# rlmB (23S rRNA (guanosine-2'-O-)-methyltransferase RlmB) in Escherichia coli

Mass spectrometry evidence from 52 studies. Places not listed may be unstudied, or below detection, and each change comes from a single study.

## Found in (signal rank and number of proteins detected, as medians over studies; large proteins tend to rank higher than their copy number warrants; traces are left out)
cultured cells: no. 900 of 1900 (45 studies, middle half 790 to 1000)
cultured cells (Escherichia coli with Escherichia virus T7): no. 1200 of 2700 (1 study)
cultured cells (Escherichia coli with Escherichia phage hildybeyeler): no. 1200 of 2400 (1 study)
cultured cells (Escherichia coli with Piromyces finnis): no. 950 of 1600 (1 study)
biofilm: no. 1100 of 2100 (2 studies, 1100 to 1200)

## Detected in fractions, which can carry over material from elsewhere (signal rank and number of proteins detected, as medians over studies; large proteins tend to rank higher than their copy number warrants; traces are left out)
cultured cells, soluble fraction: no. 270 of 2100 (1 study)
cultured cells, insoluble fraction: no. 370 of 2100 (1 study)
cultured cells, soluble high molecular weight fraction: no. 530 of 1800 (1 study)

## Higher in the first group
Escherichia coli K-12 cells growing in LB; 90 min outgrowth vs stationary phase (0 min): 3.2x (n=2)

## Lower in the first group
Escherichia coli K-12 MG1655 cultures; lon E240K suppressor vs rnpA49 parent, both at 30 C: 1.3x (n=2)
Escherichia coli K-12 MG1655 cultures; 5x rnpA49 amplification vs rnpA49 parent, both at 30 C: 1.4x (n=2)

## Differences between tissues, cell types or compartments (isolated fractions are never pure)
Escherichia coli cultured cells; outer membrane vesicles vs parent whole bacteria: 18x higher (n=3)